Title: ATP1B1 (Sodium/potassium-transporting ATPase subunit beta), Chlorocebus sabaeus

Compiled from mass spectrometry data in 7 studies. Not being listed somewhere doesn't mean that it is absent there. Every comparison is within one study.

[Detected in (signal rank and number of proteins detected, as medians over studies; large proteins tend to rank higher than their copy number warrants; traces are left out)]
• COS-7 cells — no. 250 of 7900 (1 study)
• Vero E6 cells (Chlorocebus sabaeus with Severe acute respiratory syndrome coronavirus 2) — no. 1100 of 2900 (6 studies, 370 to 2300)
• Vero E6 cells — no. 1800 of 5100 (2 studies, 1500 to 2000)